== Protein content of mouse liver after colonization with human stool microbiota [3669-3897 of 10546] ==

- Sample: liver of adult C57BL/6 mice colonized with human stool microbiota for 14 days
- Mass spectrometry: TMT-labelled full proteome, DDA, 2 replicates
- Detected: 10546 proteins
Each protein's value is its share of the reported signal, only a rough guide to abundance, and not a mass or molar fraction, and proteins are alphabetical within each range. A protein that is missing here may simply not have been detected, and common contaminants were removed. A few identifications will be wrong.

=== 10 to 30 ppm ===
- Adam23
- Adgrb1
- Adgrf5
- Alpl
- Ankib1
- Ankmy2
- Anln
- Ap3s1
- Arhgap17
- Arhgap23
- Arhgef18
- Arl3
- Astn2
- Atg2a
- Atp9a
- Bckdk
- Bpnt2
- Braf
- Brd3
- C8g
- Cacna1b
- Calcoco1
- Cbx1
- Cdc42ep4
- Cdk11b
- Cds2
- Ceacam2
- Cemip2
- Chpt1
- Clcn7
- Cnksr2
- Cnn1
- Cntn2
- Cog7
- Col4a2
- Cops6
- Coq4
- Cpa2
- Cspg4
- Cstf1
- Ctr9
- Cuta
- Cygb
- Dars2
- Dennd10
- Dgkz
- Dhx38
- Dlgap1
- Dlgap2
- Dnttip2
- Dock5
- Dtna
- Dtnb
- Dusp3
- Dvl1
- Eif2s3y
- Elovl5
- Emd
- Eno3
- Epb41l5
- Epm2aip1
- Eps8
- Erg28
- Ergic1
- Erlec1
- Erlin1
- Ermn
- Errfi1
- Fam107b
- Fam81a
- Fam98c
- Fcgrt
- Fkbp1a
- Fmo4
- Focad
- Gatb
- Gbp6
- Gfus
- Git2
- Golph3
- Gria1
- Guf1
- Hdac4
- Hint3
- Hmgn3
- Hspa12b
- Hspa13
- Ifi204
- Ifi35
- Ifit1
- Ifitm3
- Ift80
- IntS13
- Ints6
- Kifbp
- Llgl1
- Lmtk2
- Lpcat3
- Lrrc57
- Lsm2
- Luc7l
- Map2k7
- Mgat2
- Minar2
- Mrpl55
- Mrps18a
- Mtfr1
- Mtss2
- Myo10
- Nars2
- Nat8f5
- Ncbp1
- Ndst1
- Ndufb4
- Nhp2
- Nhsl3
- Nptxr
- Nudt9
- Nup188
- Nup88
- Nwd2
- Ocrl
- P33monox
- P4ha1
- Paqr9
- Parl
- Pde1c
- Pfdn1
- Phldb1
- Pikfyve
- Pitpnm1
- Plin4
- Plppr4
- Pml
- Pnck
- Pnpla6
- Podxl2
- Ppp1r12b
- Ppp1r1a
- Ppp4r1
- Ppp6c
- Prex1
- Prkdc
- Prorsd1
- Prp4k
- Prr15
- Prxl2b
- Psmg1
- Ptpn2
- Ptpn9
- Ptpra
- Pts
- Rab12
- Rab4a
- Rab9a
- Rabep2
- Ralbp1
- Ranbp1
- Rasa1
- Rasa3
- Rasal2
- Rbm10
- Rbsn
- Rdh16
- Rfk
- Rhot2
- Rmc1
- Rnf14
- Romo1
- Rpl22l1
- S100a1
- S100a10
- Saraf
- Sdsl
- Setx
- Sgpp1
- Sh3bgrl3
- Sh3gl3
- Sh3kbp1
- Slc25a51
- Slco2a1
- Smarcd2
- Smg6
- Sorl1
- Stag1
- Stat2
- Stk25
- Stk38
- Stk39
- Stra6l
- Stradb
- Strip1
- Strn3
- Stub1
- Surf1
- Surf6
- Tanc1
- Tars3
- Tasor
- Tbc1d10a
- Tbk1
- Tbl3
- Tdrd3
- Tenm4
- Thoc5
- Thumpd3
- Tmcc1
- Tmem65
- Tp53bp1
- Trappc5
- Trim56
- Trmt1l
- Trmt6
- Twf2
- Tyk2
- Tysnd1
- Uhrf1bp1
- Uvrag
- Vti1a
- Vwf
- Wdfy1
- Wdr20
- Wdr44
- Wnk2
- Xpo5
- Zc3h4
- Zdhhc5
- Znf512
- Zyg11b